# Rhizobium favelukesii uxuB, D-mannonate oxidoreductase protein

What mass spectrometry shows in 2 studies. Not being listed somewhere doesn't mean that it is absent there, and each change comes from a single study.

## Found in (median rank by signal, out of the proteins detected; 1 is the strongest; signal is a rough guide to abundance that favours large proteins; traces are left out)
- cultured cells  #1200 of 3300 (1 study)

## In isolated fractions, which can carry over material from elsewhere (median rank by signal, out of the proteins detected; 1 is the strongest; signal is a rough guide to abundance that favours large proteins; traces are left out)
- cultured cells, cytosol  #520 of 1800 (1 study)
- cultured cells, membranes  #650 of 2800 (1 study)